# CWP1 (Cell wall protein CWP1) in Saccharomyces cerevisiae [P28319]

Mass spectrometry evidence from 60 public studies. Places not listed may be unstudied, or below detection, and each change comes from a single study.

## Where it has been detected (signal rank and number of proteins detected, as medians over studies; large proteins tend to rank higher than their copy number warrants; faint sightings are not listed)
  meiotic cells [no. 770 of 2600 (1 study)]
  colonies [no. 770 of 2500 (1 study)]
  cultured cells [no. 970 of 3400 (51 studies, middle half 590 to 1700)]

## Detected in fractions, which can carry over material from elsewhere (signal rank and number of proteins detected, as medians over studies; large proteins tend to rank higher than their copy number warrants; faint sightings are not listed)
  cultured cells, nucleus [no. 230 of 3300 (1 study)]
  cultured cells, carbonate-washed membranes [no. 370 of 2900 (1 study)]
  cultured cells, vacuoles [no. 360 of 2100 (1 study)]
  cultured cells, ER membranes, Elo3 immunoisolation [no. 460 of 2100 (1 study)]
  cultured cells, 24,000 g pellet [no. 590 of 3400 (1 study)]
  cultured cells, 12,000 g pellet [no. 640 of 3600 (1 study)]
  cultured cells, ER membranes, Rtn1 immunoisolation [no. 430 of 1600 (1 study)]
  cultured cells, chromatin [no. 790 of 4300 (2 studies, 610 to 970)]
  cultured cells, insoluble fraction [no. 740 of 3300 (1 study)]
  cultured cells, soluble fraction [no. 740 of 2700 (1 study)]
  cultured cells, crude membranes [no. 860 of 3500 (1 study)]
  cultured cells, vacuolar membrane [no. 750 of 2600 (1 study)]
  cultured cells, 6,000 g pellet [no. 1100 of 4000 (1 study)]

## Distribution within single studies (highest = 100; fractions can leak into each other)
  fractions of cultured cells: ER membranes, Rtn1 immunoisolation 100, carbonate-washed membranes 72, whole 33, crude membranes 32
  fractions of cultured cells: 12,000 g pellet 100, 24,000 g pellet 83, 6,000 g pellet 61, 1,000 g pellet 56, down to cytosol 20

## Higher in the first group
  tunicamycin (2 h) vs untreated [wild-type Saccharomyces cerevisiae cells grown in SCD medium]: 2.3-fold (n=4)
  37 °C for 30 min vs 25 °C [soluble fraction of Saccharomyces cerevisiae cultures]: 2.7-fold (n=6)
  heat stress 37 °C for 30 min vs 25 °C, both with bortezomib [Saccharomyces cerevisiae cells in culture, treated with bortezomib]: 4.9-fold (n=3)
  10 h vs 0 h in sporulation medium [diploid SK1 budding yeast cells]: 2.5-fold (n=3)
  desiccated and rehydrated soluble fraction vs total lysate [clarified lysate of Saccharomyces cerevisiae BY4742 cells from log-phase culture]: 2.7-fold (n=3)
  8 mM DTT (2 h) vs untreated [whole-cell homogenate of Saccharomyces cerevisiae (strain SSY122) cells grown in SCD medium]: 2.2-fold (n=3)
  oleate vs glucose as carbon source [whole cells of Saccharomyces cerevisiae strain BY4741]: 3.5-fold (n=4)

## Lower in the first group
  ups1Δ vs wild type [Saccharomyces cerevisiae cells grown in synthetic complete glucose medium]: 1.5-fold (n=4)
  Zeocin vs untreated, in wild-type cells [chromatin fraction of alpha-factor G1-arrested Saccharomyces cerevisiae cells]: 3-fold (n=3)
  Zeocin vs untreated, in wild-type cells [whole-cell extract of alpha-factor G1-arrested Saccharomyces cerevisiae cells]: 1.5-fold (n=3)
  Zeocin vs untreated, in arp8 deletion cells [whole-cell extract of alpha-factor G1-arrested Saccharomyces cerevisiae cells]: 1.6-fold (n=3)
  Hsf1 depletion with Msn2/Msn4 deletion vs wild type, at 37 °C for 60 min [Saccharomyces cerevisiae cells]: 1.7-fold (n=3)
  2 h recovery vs YPE growth, wild type [Saccharomyces cerevisiae cells]: 1.6-fold (n=3)
  ndt80 deletion vs wild type, both at 10 h in sporulation medium [diploid SK1 budding yeast cells]: 2.2-fold (n=3)
  prior heat shock vs no heat shock, 1 h glucose starvation with antimycin A [haploid Saccharomyces cerevisiae cells grown in SCD medium]: 2.1-fold (n=4)

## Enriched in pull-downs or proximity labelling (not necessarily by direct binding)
  ALFA-tagged Lcb1 pull-down vs untagged control pull-down [anti-ALFA pull-downs from Saccharomyces cerevisiae cells]: 2.7-fold (n=3)

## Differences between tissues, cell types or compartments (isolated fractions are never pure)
  Elo3-isolated ER membranes vs whole cell lysate [Saccharomyces cerevisiae cells expressing Elo3 bait grown in SCD complete medium]: 4.8-fold higher (n=3)
  Rtn1-isolated ER membranes vs whole cell lysate [Saccharomyces cerevisiae cells expressing Rtn1 bait grown in SCD complete medium]: 4.6-fold higher (n=3)

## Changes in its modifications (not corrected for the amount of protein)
  S138 phosphorylation (P28319): 80 min (anaphase I) vs 50 min (metaphase I) after prophase I release [meiotic Saccharomyces cerevisiae SK1 GAL-NDT80 GAL4.ER cells synchronised by prophase I arrest and release]: 2.1-fold higher (n=2)